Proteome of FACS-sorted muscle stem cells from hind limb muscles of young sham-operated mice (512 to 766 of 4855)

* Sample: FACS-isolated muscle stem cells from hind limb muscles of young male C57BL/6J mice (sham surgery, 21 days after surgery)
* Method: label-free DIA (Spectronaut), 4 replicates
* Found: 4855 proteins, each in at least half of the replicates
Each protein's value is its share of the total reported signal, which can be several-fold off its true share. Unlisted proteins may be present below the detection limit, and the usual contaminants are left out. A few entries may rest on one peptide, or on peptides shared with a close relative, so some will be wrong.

512. S100a4  0.037%
513. Bub3  0.036%
514. Erlin2  0.036%
515. Rpl14  0.036%
516. Ppp2r1a  0.036%
517. Ca3  0.036%
518. Ruvbl2  0.036%
519. Rpl5  0.036%
520. Capzb  0.036%
521. Safb2  0.036%
522. Rnh1  0.036%
523. Rps8  0.036%
524. Pgam1  0.035%
525. Pdlim1  0.035%
526. Cap1  0.035%
527. Bsg  0.035%
528. Emd  0.035%
529. Mapk1  0.035%
530. Atp2a2  0.035%
531. Tmem109  0.035%
532. Top1  0.035%
533. Raly  0.035%
534. Fubp1  0.035%
535. Ndufa10  0.035%
536. Rpl10  0.035%
537. Thrap3  0.035%
538. Epb41l2  0.035%
539. Uba2  0.035%
540. Matr3  0.035%
541. Prkacb  0.035%
542. Rps27  0.035%
543. Efhd2  0.035%
544. Fau  0.035%
545. Sf3b1  0.035%
546. Ganab  0.034%
547. Hibadh  0.034%
548. Rpl35  0.034%
549. Ilf2  0.034%
550. Cand1  0.034%
551. Ndufv1  0.034%
552. Gnai2  0.034%
553. Uqcrb  0.034%
554. Snrpd2  0.034%
555. Sfxn3  0.034%
556. Pogz  0.034%
557. Rpl4  0.034%
558. Coro1c  0.034%
559. Rbbp9  0.034%
560. Sar1b  0.033%
561. Impa1  0.033%
562. Psma6  0.033%
563. Thy1  0.033%
564. Akr1a1  0.033%
565. Capza2  0.033%
566. Cenpv  0.033%
567. Ppid  0.033%
568. Hdac2  0.033%
569. Ndufb5  0.033%
570. Gar1  0.033%
571. Cct4  0.033%
572. Cept1  0.033%
573. Tgfbi  0.033%
574. Rpl21  0.033%
575. Immt  0.033%
576. Hmgb2  0.032%
577. Copa  0.032%
578. Cd200  0.032%
579. Alyref  0.032%
580. Nono  0.032%
581. Lamp2  0.032%
582. Hmgn1  0.032%
583. Niban1  0.032%
584. Ubb/Ubc  0.032%
585. Naca  0.032%
586. Ilf3  0.032%
587. Tecr  0.032%
588. Ndufa8  0.032%
589. Adk  0.032%
590. Atp5f1d  0.032%
591. Rrbp1  0.032%
592. Ctsz  0.032%
593. Rhoa  0.032%
594. Eif4a3  0.032%
595. Naalad2  0.032%
596. Rps20  0.032%
597. Rpl19  0.032%
598. U2af2  0.032%
599. Tmem43  0.032%
600. Snrpb2  0.031%
601. Fam162a  0.031%
602. Atp5mk  0.031%
603. Got1  0.031%
604. Ilk  0.031%
605. Cct6a  0.031%
606. Rela  0.031%
607. Map1b  0.031%
608. Rras  0.031%
609. Gna11  0.031%
610. Top2b  0.031%
611. Hspa1b/Hspa1a  0.031%
612. Rtn3  0.031%
613. Eno2  0.031%
614. Sh3bgrl  0.031%
615. Ndufa4l2  0.031%
616. Snrpa1  0.031%
617. Fkbp1a  0.03%
618. Prpf19  0.03%
619. Cbx1  0.03%
620. Ncln  0.03%
621. Cbr3  0.03%
622. Usp5  0.03%
623. Pura  0.03%
624. Napa  0.03%
625. Psmb6  0.03%
626. Ctnna1  0.03%
627. Dhx15  0.03%
628. Prkar1a  0.03%
629. H2bc26/H2bu2  0.03%
630. Gstt1  0.03%
631. Cd47  0.03%
632. Echs1  0.03%
633. Ap2a2  0.03%
634. Oxct1  0.029%
635. Myo1b  0.029%
636. Chchd3  0.029%
637. Eci1  0.029%
638. Snrpd1  0.029%
639. Fscn1  0.029%
640. Ndufa13  0.029%
641. Snrnp200  0.029%
642. Actr2  0.029%
643. Gsto1  0.029%
644. Prpf8  0.029%
645. Gucy1b1  0.029%
646. Snrpa  0.029%
647. St13  0.029%
648. Rps23  0.029%
649. Adipoq  0.029%
650. Gpd1l  0.029%
651. Clic4  0.029%
652. Ddx3x  0.028%
653. Tceal3  0.028%
654. Tsc1  0.028%
655. Slc25a12  0.028%
656. Sf3b3  0.028%
657. Snd1  0.028%
658. Sae1  0.028%
659. Ckap4  0.028%
660. Tubb6  0.028%
661. Rplp1  0.028%
662. Phb2  0.028%
663. Qki  0.028%
664. Cyb5a  0.028%
665. Maob  0.028%
666. Ubtf  0.028%
667. Psma1  0.028%
668. Iigp1  0.028%
669. Mapre1  0.028%
670. Ufd1  0.028%
671. Ap2b1  0.027%
672. Fkbp5  0.027%
673. Tpd52l2  0.027%
674. U2surp  0.027%
675. Rpl15  0.027%
676. Acin1  0.027%
677. Atox1  0.027%
678. Srm  0.027%
679. Nudt21  0.027%
680. Ddx1  0.027%
681. Arpc3  0.027%
682. Pmpcb  0.027%
683. Idh1  0.027%
684. Txndc17  0.027%
685. Uggt1  0.027%
686. Actl6a  0.027%
687. Spr  0.027%
688. Psip1  0.026%
689. Dbi  0.026%
690. Vars1  0.026%
691. Supt16h  0.026%
692. Letm1  0.026%
693. Epdr1  0.026%
694. Vapa  0.026%
695. Atl3  0.026%
696. Kras  0.026%
697. Cct7  0.026%
698. Zyx  0.026%
699. Ndufs3  0.026%
700. Rcc1  0.026%
701. Vps35  0.026%
702. Mybbp1a  0.026%
703. Pacsin2  0.026%
704. Apmap  0.026%
705. Eml2  0.026%
706. Pcyt1a  0.026%
707. Psmd4  0.026%
708. Cdc42  0.026%
709. Pgls  0.026%
710. Cct5  0.026%
711. Rtcb  0.026%
712. Casq2  0.026%
713. Kpnb1  0.025%
714. Ap2m1  0.025%
715. Rps28  0.025%
716. Atp1b3  0.025%
717. Puf60  0.025%
718. Cyb5b  0.025%
719. Pfas  0.025%
720. Rad23b  0.025%
721. Elob  0.025%
722. Cttn  0.025%
723. Dnpep  0.025%
724. Suclg1  0.025%
725. Nudt3  0.025%
726. Ssb  0.025%
727. Psmd13  0.025%
728. Lman2  0.025%
729. Rab5c  0.025%
730. Nutf2  0.025%
731. Rab18  0.025%
732. Gatd3  0.025%
733. Znf131  0.025%
734. Myl10  0.025%
735. Appl1  0.025%
736. Lrp1  0.025%
737. Gdi1  0.025%
738. Arcn1  0.025%
739. Tra2b  0.025%
740. Eif2s1  0.025%
741. Pgd  0.025%
742. Mtatp8  0.025%
743. Itga1  0.025%
744. Kank2  0.024%
745. Fkbp2  0.024%
746. Ak3  0.024%
747. Luc7l2  0.024%
748. Skp1  0.024%
749. Akap12  0.024%
750. Sephs1  0.024%
751. Mapk3  0.024%
752. Dctn2  0.024%
753. M6pr  0.024%
754. Cmpk1  0.024%
755. Eef1d  0.024%
756. Psma3  0.024%
757. Myadm  0.024%
758. S100a13  0.024%
759. Ttc23  0.024%
760. Hyou1  0.024%
761. Iars1  0.024%
762. Eif4g2  0.024%
763. Dbt  0.024%
764. Tmed9  0.024%
765. Srrt  0.024%
766. Dars1  0.024%